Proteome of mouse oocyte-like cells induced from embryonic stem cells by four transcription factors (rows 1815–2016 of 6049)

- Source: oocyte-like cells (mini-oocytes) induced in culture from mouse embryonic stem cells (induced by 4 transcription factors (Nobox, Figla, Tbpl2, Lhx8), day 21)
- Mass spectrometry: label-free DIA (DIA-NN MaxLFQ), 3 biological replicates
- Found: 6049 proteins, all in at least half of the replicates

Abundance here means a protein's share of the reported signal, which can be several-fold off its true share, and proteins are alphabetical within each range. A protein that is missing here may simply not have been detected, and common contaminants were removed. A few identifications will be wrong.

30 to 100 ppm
Abcc1; Acaa1b; Acsf3; Agfg1; Akap1; Akap13; Ankrd17; Anks1a; Arfgef2; Arhgap1; Arhgef7; As3mt; Atxn10; Babam2; Braf; Btbd2; Capza2; Ccdc126; Ccdc90b; Cd36; Cdc73; Cdk11b; Cfap20; Cherp.
Chmp4b; Chn1; Clec16a; Col6a6; Cops5; Cpd; Cpsf3; Crybg3; Csnk2a1; Ctbp1; Ctnnbl1; Cyc1; Dars2; Ddhd1; Dennd11; Dhx40; Diaph1; Dnajb6; Dop1b; Dpp3; Dscc1; Dtymk; Elapor2; Emc7.
Erp29; Esyt2; Esyt3; Exosc8; Faah; Fahd2a; Fam91a1; Fars2; Fbxl20; Fbxo21; Fbxo3; Fbxw8; Flot2; Fscn1; Fyttd1; Galnt2; Gipc1; Glmp; Gnl1; Golph3; Gosr2; Grb2; Gstk1; Gsto1.
Gtsf1; Hcfc1; Herc4; Hnrnpll; Ipcef1; Ipo11; Ipo7; Isca2; Kif11; Kif4; Kitlg; Klhl22; Lars2; Lbr; Lgals3; Lig1; Lman2; Lpp; Lsm8; Marf1; Marveld2; Mrpl10; Mrpl21; Mrps23.
Mrps9; Msn; Mthfsl; Myo18a; Myo1d; Myo5a; Nat10; Nck1; Nck2; Nek4; Nos1; Npc2; Nup155; Nup62; Ocrl; Osbpl9; Patl2; Pcyox1; Pdp1; Pgm2; Pgrmc2; Pi4k2a; Pip4k2c; Plcg1.
Plec; Ppif; Ppp1cb; Ppp3cb; Prkd2; Prmt3; Prmt7; Prodh; Prpf31; Prpf38b; Prpf39; Prps2; Ptcd3; Pus1; Rab3a; Rbm14; Rbm15; Reep6; Rnf20; Rngtt; Rpap3; Rsl1d1; RtcA; Sall4.
Sart1; Scamp2; Sec16a; Seh1l; Septin7; Serpinh1; Sf3b6; Sh3gl1; Shmt1; Ski; Skic3; Slain2; Slc7a6os; Smarcd2; Smug1; Snx8; Sort1; Spice1; Spryd7; Srm; Srpra; Stau1; Stx6; Svip.
Swap70; Tbc1d9b; Tdp2; Tdrd3; Tecr; Tex264; Tfam; Timmdc1; Tjp2; Tmem214; Tmem87a; Tom1; Top3b; Triap1; Ttll12; Tyw1; Ubqln4; Uqcc2; Usp39; Usp47; Utp15; Vipas39; Vps13a; Vps13c.
Vps51; Vps53; Washc5; Wdr36; Wdr91; Wdsub1; Ythdf3; Zbtb10; Zfr; Zng1.